**IFFO2 Uncharacterized protein, Canis lupus [J9P2L3]**

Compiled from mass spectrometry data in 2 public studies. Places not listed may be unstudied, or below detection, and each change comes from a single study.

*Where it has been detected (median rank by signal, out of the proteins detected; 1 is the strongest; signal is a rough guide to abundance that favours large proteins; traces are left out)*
• endothelial colony-forming cells; #3600 of 7200 (1 study)

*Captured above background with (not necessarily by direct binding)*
• anti-GFP pull-downs from MDCK-C7 cells expressing tagged human claudins or GFP; claudin 1 pull-down vs GFP alone: 2x (n=4)
• anti-GFP pull-downs from MDCK-C7 cells expressing tagged human claudins or GFP; claudin 2 pull-down vs GFP alone: 2.2x (n=4)
• anti-GFP pull-downs from MDCK-C7 cells expressing tagged human claudins or GFP; claudin 9 pull-down vs GFP alone: 2.1x (n=4)